**fadA4 Probable acetyl-CoA acetyltransferase, Mycobacterium tuberculosis [P9WG69]**

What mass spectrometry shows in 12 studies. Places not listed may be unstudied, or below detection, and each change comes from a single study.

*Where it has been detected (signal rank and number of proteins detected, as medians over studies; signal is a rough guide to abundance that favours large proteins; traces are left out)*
cultured cells [rank 290 of 2000 (11 studies, middle half 170 to 460)]

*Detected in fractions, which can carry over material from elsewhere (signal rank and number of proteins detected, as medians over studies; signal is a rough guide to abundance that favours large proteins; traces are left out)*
cultured cells, culture medium [rank 210 of 760 (2 studies, 190 to 230)]

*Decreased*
culture filtrate of Mycobacterium tuberculosis clinical isolate S169 cultures | acid stress pH 4.5 vs pH 6.5 | 3.7x (n=3)